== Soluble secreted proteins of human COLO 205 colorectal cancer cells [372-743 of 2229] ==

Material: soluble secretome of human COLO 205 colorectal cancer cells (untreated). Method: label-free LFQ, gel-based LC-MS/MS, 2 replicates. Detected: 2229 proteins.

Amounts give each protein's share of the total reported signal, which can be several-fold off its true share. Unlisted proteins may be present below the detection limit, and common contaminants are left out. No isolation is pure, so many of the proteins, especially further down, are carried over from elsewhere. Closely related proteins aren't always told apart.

rank	symbol	accession	protein	amount (%)	seen_in
372	EIF6	P56537	Eukaryotic translation initiation factor 6	0.044	2/2
373	EEF1D	P29692	Elongation factor 1-delta	0.044	2/2
374	PNP	P00491	Purine nucleoside phosphorylase	0.043	2/2
375	VCL	P18206	Vinculin	0.043	2/2
376	PRKDC	P78527	DNA-dependent protein kinase catalytic subunit	0.043	2/2
377	H1-4	P10412	Histone H1.4	0.043	2/2
378	KARS1	Q15046	Lysine--tRNA ligase	0.043	2/2
379	H2BC21/H2BC3/H2BC17/…	Q16778	Histone H2B type 2-E	0.042	2/2
380	CLIC4/CLIC2	Q9Y696	Chloride intracellular channel protein 4	0.042	2/2
381	NHERF1	O14745	Na(+)/H(+) exchange regulatory cofactor NHE-RF1	0.042	2/2
382	NUTF2	P61970	Nuclear transport factor 2	0.041	2/2
383	OLA1	Q9NTK5	Obg-like ATPase 1	0.041	2/2
384	ARPC4	P59998	Actin-related protein 2/3 complex subunit 4	0.041	2/2
385	PARP1	P09874	Poly [ADP-ribose] polymerase 1	0.041	2/2
386	SLITRK6/SLITRK5	Q9H5Y7	SLIT and NTRK-like protein 6	0.04	2/2
387	EPHB4/EPHA8	P54760	Ephrin type-B receptor 4	0.04	2/2
388	HS3ST1	O14792	Heparan sulfate glucosamine 3-O-sulfotransferase 1	0.04	2/2
389	ATP6AP2	O75787	Renin receptor	0.04	2/2
390	FUBP1	Q96AE4	Far upstream element-binding protein 1	0.04	2/2
391	RNPEP	Q9H4A4	Aminopeptidase B	0.04	2/2
392	MACROH2A1	O75367	Core histone macro-H2A.1	0.04	2/2
393	NIBAN2	Q96TA1	Protein Niban 2	0.04	2/2
394	RCN1	Q15293	Reticulocalbin-1	0.04	2/2
395	SERPINB6	P35237	Serpin B6	0.039	2/2
396	AKR1B10	O60218	Aldo-keto reductase family 1 member B10	0.039	2/2
397	DDR1/DDR2	Q08345	Epithelial discoidin domain-containing receptor 1	0.039	2/2
398	LCN2	P80188	Neutrophil gelatinase-associated lipocalin	0.039	2/2
399	SF3B3	Q15393	Splicing factor 3B subunit 3	0.038	2/2
400	AREG	P15514	Amphiregulin	0.038	2/2
401	CDC42/RHOJ/RHOQ	P60953	Cell division control protein 42 homolog	0.038	2/2
402	APEX1	P27695	DNA repair nuclease/redox regulator APEX1	0.037	2/2
403	REXO2	Q9Y3B8	Oligoribonuclease, mitochondrial	0.037	2/2
404	EIF2S3/EIF2S3B	P41091	Eukaryotic translation initiation factor 2 subunit 3	0.037	2/2
405	CARS1	P49589	Cysteine--tRNA ligase, cytoplasmic	0.036	2/2
406	EIF1AX	P47813	Eukaryotic translation initiation factor 1A, X-chromosomal	0.036	2/2
407	TATDN1	Q6P1N9	Deoxyribonuclease TATDN1	0.036	2/2
408	FDPS	P14324	Farnesyl pyrophosphate synthase	0.036	2/2
409	VPS29	Q9UBQ0	Vacuolar protein sorting-associated protein 29	0.036	2/2
410	DNASE2	O00115	Deoxyribonuclease-2-alpha	0.036	2/2
411	LYZ	P61626	Lysozyme C	0.036	2/2
412	CTTN	Q14247	Src substrate cortactin	0.036	2/2
413	PCBD1	P61457	Pterin-4-alpha-carbinolamine dehydratase	0.035	2/2
414	HSP90AB2P	Q58FF8	Putative heat shock protein HSP 90-beta 2	0.035	2/2
415	NAMPT	P43490	Nicotinamide phosphoribosyltransferase	0.035	2/2
416	NACA	Q13765	Nascent polypeptide-associated complex subunit alpha	0.035	2/2
417	DNAJC3	Q13217	DnaJ homolog subfamily C member 3	0.035	2/2
418	EIF3B	P55884	Eukaryotic translation initiation factor 3 subunit B	0.034	2/2
419	MYDGF	Q969H8	Myeloid-derived growth factor	0.034	2/2
420	PTGES3	Q15185	Prostaglandin E synthase 3	0.034	2/2
421	ESD	P10768	S-formylglutathione hydrolase	0.034	2/2
422	SRI	P30626	Sorcin	0.034	2/2
423	ARF1/ARF3	P84077	ADP-ribosylation factor 1	0.034	2/2
424	UBE2K	P61086	Ubiquitin-conjugating enzyme E2 K	0.034	2/2
425	VWA2	Q5GFL6	von Willebrand factor A domain-containing protein 2	0.034	2/2
426	PTGFRN	Q9P2B2	Prostaglandin F2 receptor negative regulator	0.034	2/2
427	PPT1	P50897	Palmitoyl-protein thioesterase 1	0.034	2/2
428	ERH	P84090	Enhancer of rudimentary homolog	0.034	2/2
429	PAFAH1B3	Q15102	Platelet-activating factor acetylhydrolase IB subunit alpha1	0.034	2/2
430	HARS1	P12081	Histidine--tRNA ligase, cytoplasmic	0.033	2/2
431	CTSV/CTSL3P/CTSK	O60911	Cathepsin L2	0.033	2/2
432	RUVBL1	Q9Y265	RuvB-like 1	0.033	2/2
433	PRMT1	Q99873	Protein arginine N-methyltransferase 1	0.033	2/2
434	CLSTN3	Q9BQT9	Calsyntenin-3	0.033	2/2
435	PAFAH1B1	P43034	Platelet-activating factor acetylhydrolase IB subunit beta	0.033	2/2
436	GNS	P15586	N-acetylglucosamine-6-sulfatase	0.033	2/2
437	UBE2L3	P68036	Ubiquitin-conjugating enzyme E2 L3	0.032	2/2
438	PSMD11	O00231	26S proteasome non-ATPase regulatory subunit 11	0.032	2/2
439	RUVBL2	Q9Y230	RuvB-like 2	0.032	2/2
440	PLS3	P13797	Plastin-3	0.032	2/2
441	REN	P00797	Renin	0.032	2/2
442	G3BP1	Q13283	Ras GTPase-activating protein-binding protein 1	0.032	2/2
443	MANF	P55145	Mesencephalic astrocyte-derived neurotrophic factor	0.032	2/2
444	PPP1CA	P62136	Serine/threonine-protein phosphatase PP1-alpha catalytic subunit	0.032	2/2
445	VIL1/AVIL	P09327	Villin-1	0.031	2/2
446	TLN1	Q9Y490	Talin-1	0.031	2/2
447	UBA2	Q9UBT2	SUMO-activating enzyme subunit 2	0.031	2/2
448	AP2B1	P63010	AP-2 complex subunit beta	0.031	2/2
449	ROBO1	Q9Y6N7	Roundabout homolog 1	0.031	2/2
450	BLVRB	P30043	Flavin reductase (NADPH)	0.031	2/2
451	EDF1	O60869	Endothelial differentiation-related factor 1	0.031	2/2
452	PGM1	P36871	Phosphoglucomutase-1	0.031	2/2
453	STMN1	P16949	Stathmin	0.031	2/2
454	H2AC6/H2AC25/H2AC4	Q93077	Histone H2A type 1-C	0.031	2/2
455	ERP29	P30040	Endoplasmic reticulum resident protein 29	0.03	2/2
456	ARCN1	P48444	Coatomer subunit delta	0.03	2/2
457	EXT1/EXTL1	Q16394	Exostosin-1	0.03	2/2
458	RBBP7	Q16576	Histone-binding protein RBBP7	0.03	2/2
459	TCN2	P20062	Transcobalamin-2	0.03	2/2
460	PLOD2	O00469	Procollagen-lysine,2-oxoglutarate 5-dioxygenase 2	0.03	2/2
461	GSS	P48637	Glutathione synthetase	0.03	2/2
462	GLG1	Q92896	Golgi apparatus protein 1	0.03	2/2
463	H1-5	P16401	Histone H1.5	0.029	2/2
464	C11orf54	Q9H0W9	Ester hydrolase C11orf54	0.029	2/2
465	ADH5	P11766	Alcohol dehydrogenase class-3	0.029	2/2
466	CALB2/CALB1	P22676	Calretinin	0.029	2/2
467	TCEA1	P23193	Transcription elongation factor A protein 1	0.029	2/2
468	PSME1	Q06323	Proteasome activator complex subunit 1	0.029	2/2
469	ARPC1B	O15143	Actin-related protein 2/3 complex subunit 1B	0.029	2/2
470	MANBA	O00462	Beta-mannosidase	0.029	2/2
471	SNRPD1	P62314	Small nuclear ribonucleoprotein Sm D1	0.029	2/2
472	PPP2R1A	P30153	Serine/threonine-protein phosphatase 2A 65 kDa regulatory subunit A alpha isoform	0.029	2/2
473	TWSG1	Q9GZX9	Twisted gastrulation protein homolog 1	0.029	2/2
474	ACTR3	P61158	Actin-related protein 3	0.029	2/2
475	RPS18	P62269	Small ribosomal subunit protein uS13	0.028	2/2
476	SAE1	Q9UBE0	SUMO-activating enzyme subunit 1	0.028	2/2
477	SDF4	Q9BRK5	45 kDa calcium-binding protein	0.028	2/2
478	PCBP2/PCBP3	Q15366	Poly(rC)-binding protein 2	0.028	2/2
479	LAMA3	Q16787	Laminin subunit alpha-3	0.028	2/2
480	TPP2	P29144	Tripeptidyl-peptidase 2	0.028	2/2
481	CMPK1	P30085	UMP-CMP kinase	0.028	2/2
482	CNDP2	Q96KP4	Cytosolic non-specific dipeptidase	0.028	2/2
483	RPL30	P62888	Large ribosomal subunit protein eL30	0.028	2/2
484	IARS1	P41252	Isoleucine--tRNA ligase, cytoplasmic	0.028	2/2
485	ST3GAL1	Q11201	CMP-N-acetylneuraminate-beta-galactosamide-alpha-2,3-sialyltransferase 1	0.028	2/2
486	UGP2	Q16851	UTP--glucose-1-phosphate uridylyltransferase	0.028	2/2
487	GRB2	P62993	Growth factor receptor-bound protein 2	0.027	2/2
488	UGDH	O60701	UDP-glucose 6-dehydrogenase	0.027	2/2
489	SUMO2/SUMO4	P61956	Small ubiquitin-related modifier 2	0.027	2/2
490	GLA	P06280	Alpha-galactosidase A	0.027	2/2
491	HYOU1/TEX15	Q9Y4L1	Hypoxia up-regulated protein 1	0.027	2/2
492	PCSK9	Q8NBP7	Proprotein convertase subtilisin/kexin type 9	0.027	2/2
493	ECM1	Q16610	Extracellular matrix protein 1	0.027	2/2
494	RPS16	P62249	Small ribosomal subunit protein uS9	0.027	2/2
495	TPR	P12270	Nucleoprotein TPR	0.027	2/2
496	STRAP	Q9Y3F4	Serine-threonine kinase receptor-associated protein	0.027	2/2
497	ISG15	P05161	Ubiquitin-like protein ISG15	0.027	2/2
498	ECH1	Q13011	Delta(3,5)-Delta(2,4)-dienoyl-CoA isomerase, mitochondrial	0.027	2/2
499	HNRNPH1	P31943	Heterogeneous nuclear ribonucleoprotein H	0.027	2/2
500	ITGB4	P16144	Integrin beta-4	0.026	2/2
501	NUMA1	Q14980	Nuclear mitotic apparatus protein 1	0.026	2/2
502	FTH1	P02794	Ferritin heavy chain	0.026	2/2
503	API5	Q9BZZ5	Apoptosis inhibitor 5	0.026	2/2
504	CAPZA2	P47755	F-actin-capping protein subunit alpha-2	0.026	2/2
505	MAT2B	Q9NZL9	Methionine adenosyltransferase 2 subunit beta	0.026	2/2
506	RPS11	P62280	Small ribosomal subunit protein uS17	0.026	2/2
507	PLXNB2	O15031	Plexin-B2	0.026	2/2
508	TRIM28	Q13263	Transcription intermediary factor 1-beta	0.026	2/2
509	EIF2A	Q9BY44	Eukaryotic translation initiation factor 2A	0.026	2/2
510	NARS1	O43776	Asparagine--tRNA ligase, cytoplasmic	0.026	2/2
511	HINT1	P49773	Adenosine 5'-monophosphoramidase HINT1	0.026	2/2
512	UBE2M	P61081	NEDD8-conjugating enzyme Ubc12	0.026	2/2
513	KHSRP	Q92945	Far upstream element-binding protein 2	0.025	2/2
514	FKBP3	Q00688	Peptidyl-prolyl cis-trans isomerase FKBP3	0.025	2/2
515	SERPINA3	P01011	Alpha-1-antichymotrypsin	0.025	2/2
516	NONO	Q15233	Non-POU domain-containing octamer-binding protein	0.025	2/2
517	AIMP1	Q12904	Aminoacyl tRNA synthase complex-interacting multifunctional protein 1	0.025	2/2
518	NAPA	P54920	Alpha-soluble NSF attachment protein	0.025	2/2
519	ANXA10	Q9UJ72	Annexin A10	0.025	2/2
520	SERBP1	Q8NC51	SERPINE1 mRNA-binding protein 1	0.025	2/2
521	SMC1A	Q14683	Structural maintenance of chromosomes protein 1A	0.025	2/2
522	AGA	P20933	N(4)-(beta-N-acetylglucosaminyl)-L-asparaginase	0.025	2/2
523	EPHA2	P29317	Ephrin type-A receptor 2	0.025	2/2
524	PSPH	P78330	Phosphoserine phosphatase	0.025	2/2
525	DSC2	Q02487	Desmocollin-2	0.025	2/2
526	DDX17	Q92841	Probable ATP-dependent RNA helicase DDX17	0.025	2/2
527	DARS1	P14868	Aspartate--tRNA ligase, cytoplasmic	0.025	2/2
528	RAB1B/RAB1C	Q9H0U4	Ras-related protein Rab-1B	0.024	2/2
529	RARS1	P54136	Arginine--tRNA ligase, cytoplasmic	0.024	2/2
530	EML4	Q9HC35	Echinoderm microtubule-associated protein-like 4	0.024	2/2
531	ADAM17	P78536	Disintegrin and metalloproteinase domain-containing protein 17	0.024	2/2
532	HMGA1	P17096	High mobility group protein HMG-I/HMG-Y	0.024	2/2
533	HSPA13	P48723	Heat shock 70 kDa protein 13	0.024	2/2
534	PRPF19	Q9UMS4	Pre-mRNA-processing factor 19	0.024	2/2
535	TXNRD1	Q16881	Thioredoxin reductase 1, cytoplasmic	0.024	2/2
536	GLRX3	O76003	Glutaredoxin-3	0.024	2/2
537	LMNB2	Q03252	Lamin-B2	0.024	2/2
538	PLBD2	Q8NHP8	Putative phospholipase B-like 2	0.024	2/2
539	PRDX4	Q13162	Peroxiredoxin-4	0.024	2/2
540	AK1/AK5	P00568	Adenylate kinase isoenzyme 1	0.024	2/2
541	EIF2S1	P05198	Eukaryotic translation initiation factor 2 subunit 1	0.024	2/2
542	ADAM9	Q13443	Disintegrin and metalloproteinase domain-containing protein 9	0.023	2/2
543	PREP	P48147	Prolyl endopeptidase	0.023	2/2
544	ANXA1	P04083	Annexin A1	0.023	2/2
545	TXNDC17	Q9BRA2	Thioredoxin domain-containing protein 17	0.023	2/2
546	DBI	P07108	Acyl-CoA-binding protein	0.023	2/2
547	RAB6A	P20340	Ras-related protein Rab-6A	0.023	2/2
548	MAPRE1	Q15691	Microtubule-associated protein RP/EB family member 1	0.023	2/2
549	ITGA6	P23229	Integrin alpha-6	0.023	2/2
550	NASP	P49321	Nuclear autoantigenic sperm protein	0.023	2/2
551	GDI1	P31150	Rab GDP dissociation inhibitor alpha	0.023	2/2
552	EIF3A	Q14152	Eukaryotic translation initiation factor 3 subunit A	0.023	2/2
553	PPIH	O43447	Peptidyl-prolyl cis-trans isomerase H	0.023	2/2
554	VASP	P50552	Vasodilator-stimulated phosphoprotein	0.022	2/2
555	EEF1B2	P24534	Elongation factor 1-beta	0.022	2/2
556	TPT1/TPT1P8	P13693	Translationally-controlled tumor protein	0.022	2/2
557	ETF1	P62495	Eukaryotic peptide chain release factor subunit 1	0.022	2/2
558	ACP1	P24666	Low molecular weight phosphotyrosine protein phosphatase	0.022	2/2
559	CNBP	P62633	CCHC-type zinc finger nucleic acid binding protein	0.022	2/2
560	APEH	P13798	Acylamino-acid-releasing enzyme	0.022	2/2
561	AMIGO2	Q86SJ2	Amphoterin-induced protein 2	0.022	2/2
562	TMPO	P42166	Lamina-associated polypeptide 2, isoform alpha	0.022	2/2
563	NAA50	Q9GZZ1	N-alpha-acetyltransferase 50	0.022	2/2
564	LFNG	Q8NES3	Beta-1,3-N-acetylglucosaminyltransferase lunatic fringe	0.022	2/2
565	PSMD2	Q13200	26S proteasome non-ATPase regulatory subunit 2	0.022	2/2
566	FUS	P35637	RNA-binding protein FUS	0.022	2/2
567	ARPC3	O15145	Actin-related protein 2/3 complex subunit 3	0.022	2/2
568	SERPINB5	P36952	Serpin B5	0.022	2/2
569	HNRNPR	O43390	Heterogeneous nuclear ribonucleoprotein R	0.022	2/2
570	SF3A1	Q15459	Splicing factor 3A subunit 1	0.022	2/2
571	PEPD	P12955	Xaa-Pro dipeptidase	0.021	2/2
572	GDA	Q9Y2T3	Guanine deaminase	0.021	2/2
573	ERP44	Q9BS26	Endoplasmic reticulum resident protein 44	0.021	2/2
574	RBBP4	Q09028	Histone-binding protein RBBP4	0.021	2/2
575	IGSF1	Q8N6C5	Immunoglobulin superfamily member 1	0.021	2/2
576	SOD2	P04179	Superoxide dismutase [Mn], mitochondrial	0.021	2/2
577	RPS7	P62081	Small ribosomal subunit protein eS7	0.021	2/2
578	LARS1	Q9P2J5	Leucine--tRNA ligase, cytoplasmic	0.021	2/2
579	GRPEL1	Q9HAV7	GrpE protein homolog 1, mitochondrial	0.021	2/2
580	ACO1	P21399	Cytoplasmic aconitate hydratase	0.021	2/2
581	ACAT2	Q9BWD1	Acetyl-CoA acetyltransferase, cytosolic	0.021	2/2
582	NQO2	P16083	Ribosyldihydronicotinamide dehydrogenase [quinone]	0.021	2/2
583	SNU13	P55769	NHP2-like protein 1	0.021	2/2
584	NSFL1C	Q9UNZ2	NSFL1 cofactor p47	0.021	2/2
585	ABHD14B	Q96IU4	Putative protein-lysine deacylase ABHD14B	0.021	2/2
586	NAXE	Q8NCW5	NAD(P)H-hydrate epimerase	0.021	2/2
587	CD81	P60033	CD81 antigen	0.02	2/2
588	FEN1	P39748	Flap endonuclease 1	0.02	2/2
589	GFPT1	Q06210	Glutamine--fructose-6-phosphate aminotransferase [isomerizing] 1	0.02	2/2
590	NANS	Q9NR45	N-acetylneuraminate-9-phosphate synthase	0.02	2/2
591	SMC3	Q9UQE7	Structural maintenance of chromosomes protein 3	0.02	2/2
592	DNPH1	O43598	5-hydroxymethyl-dUMP N-hydrolase	0.02	2/2
593	TXNDC5	Q8NBS9	Thioredoxin domain-containing protein 5	0.02	2/2
594	PGM2	Q96G03	Phosphopentomutase	0.02	2/2
595	ANG	P03950	Angiogenin	0.02	2/2
596	USP14	P54578	Ubiquitin carboxyl-terminal hydrolase 14	0.02	2/2
597	KTN1	Q86UP2	Kinectin	0.02	2/2
598	FBP1	P09467	Fructose-1,6-bisphosphatase 1	0.02	2/2
599	DHX15	O43143	ATP-dependent RNA helicase DHX15	0.02	2/2
600	SORL1	Q92673	Sortilin-related receptor	0.02	2/2
601	LYPLA1	O75608	Acyl-protein thioesterase 1	0.019	2/2
602	TXN	P10599	Thioredoxin	0.019	2/2
603	CD55	P08174	Complement decay-accelerating factor	0.019	2/2
604	MICA	Q29983	MHC class I polypeptide-related sequence A	0.019	2/2
605	GNPNAT1	Q96EK6	Glucosamine 6-phosphate N-acetyltransferase	0.019	2/2
606	ASL	P04424	Argininosuccinate lyase	0.019	2/2
607	CBX3	Q13185	Chromobox protein homolog 3	0.019	2/2
608	GART	P22102	Trifunctional purine biosynthetic protein adenosine-3	0.019	2/2
609	SNRNP70	P08621	U1 small nuclear ribonucleoprotein 70 kDa	0.019	2/2
610	GNPDA1	P46926	Glucosamine-6-phosphate deaminase 1	0.019	2/2
611	PLS1	Q14651	Plastin-1	0.019	2/2
612	IPO7	O95373	Importin-7	0.019	2/2
613	SEPTIN7/SEPTIN14	Q16181	Septin-7	0.019	2/2
614	PITHD1	Q9GZP4	PITH domain-containing protein 1	0.019	2/2
615	YARS1	P54577	Tyrosine--tRNA ligase, cytoplasmic	0.019	2/2
616	BPNT1	O95861	3'(2'),5'-bisphosphate nucleotidase 1	0.018	2/2
617	TFG	Q92734	Protein TFG	0.018	2/2
618	NECTIN1	Q15223	Nectin-1	0.018	2/2
619	PRNP	P04156	Major prion protein	0.018	2/2
620	PSME3	P61289	Proteasome activator complex subunit 3	0.018	2/2
621	CEACAM1/CEACAM8	P13688	Cell adhesion molecule CEACAM1	0.018	2/2
622	SSBP1	Q04837	Single-stranded DNA-binding protein, mitochondrial	0.018	2/2
623	RCC1	P18754	Regulator of chromosome condensation	0.018	2/2
624	COL18A1	P39060	Collagen alpha-1(XVIII) chain	0.018	2/2
625	HPGD	P15428	15-hydroxyprostaglandin dehydrogenase [NAD(+)]	0.018	2/2
626	IDI1/IDI2	Q13907	Isopentenyl-diphosphate Delta-isomerase 1	0.018	2/2
627	DCPS	Q96C86	m7GpppX diphosphatase	0.018	2/2
628	CAPNS1/CAPNS2	P04632	Calpain small subunit 1	0.018	2/2
629	UCHL3	P15374	Ubiquitin carboxyl-terminal hydrolase isozyme L3	0.018	2/2
630	CORO1C/CORO6	Q9ULV4	Coronin-1C	0.018	2/2
631	COPA	P53621	Coatomer subunit alpha	0.017	2/2
632	RPS3A	P61247	Small ribosomal subunit protein eS1	0.017	2/2
633	B3GAT3/B3GAT2	O94766	Galactosylgalactosylxylosylprotein 3-beta-glucuronosyltransferase 3	0.017	2/2
634	EIF3C/EIF3CL	Q99613	Eukaryotic translation initiation factor 3 subunit C	0.017	2/2
635	SUB1	P53999	Activated RNA polymerase II transcriptional coactivator p15	0.017	2/2
636	RPS20	P60866	Small ribosomal subunit protein uS10	0.017	2/2
637	SF3B1	O75533	Splicing factor 3B subunit 1	0.017	2/2
638	IMPA1	P29218	Inositol monophosphatase 1	0.017	2/2
639	MOB1A	Q9H8S9	MOB kinase activator 1A	0.017	2/2
640	UBE2D2/UBE2D4	P62837	Ubiquitin-conjugating enzyme E2 D2	0.017	2/2
641	MYH14	Q7Z406	Myosin-14	0.017	2/2
642	HEBP1	Q9NRV9	Heme-binding protein 1	0.017	2/2
643	HSPB1	P04792	Heat shock protein beta-1	0.017	1/2
644	HNRNPDL	O14979	Heterogeneous nuclear ribonucleoprotein D-like	0.017	2/2
645	VPS35	Q96QK1	Vacuolar protein sorting-associated protein 35	0.017	2/2
646	ACY1	Q03154	Aminoacylase-1	0.017	2/2
647	MCM6	Q14566	DNA replication licensing factor MCM6	0.017	2/2
648	HNRNPU	Q00839	Heterogeneous nuclear ribonucleoprotein U	0.017	2/2
649	TPM4	P67936	Tropomyosin alpha-4 chain	0.017	2/2
650	XPO1	O14980	Exportin-1	0.017	2/2
651	CTNNB1	P35222	Catenin beta-1	0.017	2/2
652	EFHD2/EFHD1	Q96C19	EF-hand domain-containing protein D2	0.017	2/2
653	FLRT3/FLRT1	Q9NZU0	Leucine-rich repeat transmembrane protein FLRT3	0.017	2/2
654	U2AF2	P26368	Splicing factor U2AF 65 kDa subunit	0.017	2/2
655	VARS1	P26640	Valine--tRNA ligase	0.017	2/2
656	RBM8A	Q9Y5S9	RNA-binding protein 8A	0.017	2/2
657	UBE2D3	P61077	Ubiquitin-conjugating enzyme E2 D3	0.017	2/2
658	SRP14	P37108	Signal recognition particle 14 kDa protein	0.016	2/2
659	ALYREF	Q86V81	THO complex subunit 4	0.016	2/2
660	SPINT2	O43291	Kunitz-type protease inhibitor 2	0.016	2/2
661	SERPINA4	P29622	Kallistatin	0.016	2/2
662	GPC1	P35052	Glypican-1	0.016	2/2
663	MCM2	P49736	DNA replication licensing factor MCM2	0.016	2/2
664	LAP3	P28838	Cytosol aminopeptidase	0.016	2/2
665	KHDRBS1/KHDRBS2	Q07666	KH domain-containing, RNA-binding, signal transduction-associated protein 1	0.016	2/2
666	MAD2L1	Q13257	Mitotic spindle assembly checkpoint protein MAD2A	0.016	2/2
667	GLUD1	P00367	Glutamate dehydrogenase 1, mitochondrial	0.016	2/2
668	NAP1L4	Q99733	Nucleosome assembly protein 1-like 4	0.016	2/2
669	PPIF	P30405	Peptidyl-prolyl cis-trans isomerase F, mitochondrial	0.016	2/2
670	RAP1B/RAP1BL	P61224	Ras-related protein Rap-1b	0.016	2/2
671	COPB2	P35606	Coatomer subunit beta'	0.016	2/2
672	TXNL1	O43396	Thioredoxin-like protein 1	0.016	2/2
673	HMGB3	O15347	High mobility group protein B3	0.016	2/2
674	DPP7	Q9UHL4	Dipeptidyl peptidase 2	0.016	2/2
675	EIF3J	O75822	Eukaryotic translation initiation factor 3 subunit J	0.016	2/2
676	RPL11	P62913	Large ribosomal subunit protein uL5	0.016	2/2
677	SEPTIN9	Q9UHD8	Septin-9	0.016	2/2
678	EFTUD2	Q15029	116 kDa U5 small nuclear ribonucleoprotein component	0.016	2/2
679	PPP5C	P53041	Serine/threonine-protein phosphatase 5	0.016	2/2
680	QARS1	P47897	Glutamine--tRNA ligase	0.016	2/2
681	CHORDC1	Q9UHD1	Cysteine and histidine-rich domain-containing protein 1	0.016	2/2
682	GMPS	P49915	GMP synthase [glutamine-hydrolyzing]	0.015	2/2
683	ADH1C/ADH1A/ADH1B	P00326	Alcohol dehydrogenase 1C	0.015	2/2
684	TOR1B	O14657	Torsin-1B	0.015	2/2
685	ACTR2	P61160	Actin-related protein 2	0.015	2/2
686	ASAH1	Q13510	Acid ceramidase	0.015	2/2
687	ECI1	P42126	Enoyl-CoA delta isomerase 1, mitochondrial	0.015	2/2
688	S100P	P25815	Protein S100-P	0.015	2/2
689	SARS1	P49591	Serine--tRNA ligase, cytoplasmic	0.015	2/2
690	LRRFIP1	Q32MZ4	Leucine-rich repeat flightless-interacting protein 1	0.015	2/2
691	BROX	Q5VW32	BRO1 domain-containing protein BROX	0.015	2/2
692	IST1	P53990	IST1 homolog	0.015	2/2
693	DNAJB11	Q9UBS4	DnaJ homolog subfamily B member 11	0.015	2/2
694	PFDN2	Q9UHV9	Prefoldin subunit 2	0.015	2/2
695	VWA1	Q6PCB0	von Willebrand factor A domain-containing protein 1	0.015	2/2
696	DAZAP1	Q96EP5	DAZ-associated protein 1	0.015	2/2
697	PTMA	P06454	Prothymosin alpha	0.015	2/2
698	FAH	P16930	Fumarylacetoacetase	0.015	2/2
699	MIX23	Q4VC31	Protein MIX23	0.015	2/2
700	NAPRT	Q6XQN6	Nicotinate phosphoribosyltransferase	0.014	2/2
701	BMP4	P12644	Bone morphogenetic protein 4	0.014	2/2
702	GCLC	P48506	Glutamate--cysteine ligase catalytic subunit	0.014	2/2
703	IGSF8	Q969P0	Immunoglobulin superfamily member 8	0.014	2/2
704	HNRNPUL1	Q9BUJ2	Heterogeneous nuclear ribonucleoprotein U-like protein 1	0.014	2/2
705	SUGT1	Q9Y2Z0	Protein SGT1 homolog	0.014	2/2
706	CAT	P04040	Catalase	0.014	2/2
707	USP5	P45974	Ubiquitin carboxyl-terminal hydrolase 5	0.014	2/2
708	RPLP2/RPLP1	P05387	Large ribosomal subunit protein P2	0.014	2/2
709	ELOB	Q15370	Elongin-B	0.014	2/2
710	EIF4H	Q15056	Eukaryotic translation initiation factor 4H	0.014	2/2
711	DCXR	Q7Z4W1	L-xylulose reductase	0.014	2/2
712	PNPO	Q9NVS9	Pyridoxine-5'-phosphate oxidase	0.014	2/2
713	CA2	P00918	Carbonic anhydrase 2	0.014	2/2
714	SARNP	P82979	SAP domain-containing ribonucleoprotein	0.014	2/2
715	CAPN1	P07384	Calpain-1 catalytic subunit	0.014	2/2
716	DNPEP	Q9ULA0	Aspartyl aminopeptidase	0.014	2/2
717	TSKU	Q8WUA8	Tsukushi	0.014	2/2
718	ANXA4	P09525	Annexin A4	0.014	2/2
719	SNRNP200	O75643	U5 small nuclear ribonucleoprotein 200 kDa helicase	0.014	2/2
720	KITLG	P21583	Kit ligand	0.014	2/2
721	SBDS	Q9Y3A5	Ribosome maturation protein SBDS	0.014	2/2
722	CRKL	P46109	Crk-like protein	0.014	2/2
723	CSRP1	P21291	Cysteine and glycine-rich protein 1	0.014	2/2
724	MYG1	Q9HB07	MYG1 exonuclease	0.014	2/2
725	PDCD5	O14737	Programmed cell death protein 5	0.014	2/2
726	RAB2A	P61019	Ras-related protein Rab-2A	0.014	2/2
727	LASP1	Q14847	LIM and SH3 domain protein 1	0.014	2/2
728	LACTB2	Q53H82	Endoribonuclease LACTB2	0.013	2/2
729	RNASE4	P34096	Ribonuclease 4	0.013	2/2
730	PFAS	O15067	Phosphoribosylformylglycinamidine synthase	0.013	2/2
731	MTHFD1	P11586	C-1-tetrahydrofolate synthase, cytoplasmic	0.013	2/2
732	PCNP	Q8WW12	PEST proteolytic signal-containing nuclear protein	0.013	2/2
733	PUF60	Q9UHX1	Poly(U)-binding-splicing factor PUF60	0.013	2/2
734	PSMD5	Q16401	26S proteasome non-ATPase regulatory subunit 5	0.013	2/2
735	PSMB9	P28065	Proteasome subunit beta type-9	0.013	2/2
736	TNC	P24821	Tenascin	0.013	2/2
737	SRP9	P49458	Signal recognition particle 9 kDa protein	0.013	2/2
738	AIFM1	O95831	Apoptosis-inducing factor 1, mitochondrial	0.013	2/2
739	ADSS2/ADSS1	P30520	Adenylosuccinate synthetase isozyme 2	0.013	2/2
740	PI3	P19957	Elafin	0.013	2/2
741	NPNT	Q6UXI9	Nephronectin	0.013	2/2
742	CS	O75390	Citrate synthase, mitochondrial	0.013	2/2
743	PITPNB	P48739	Phosphatidylinositol transfer protein beta isoform	0.013	2/2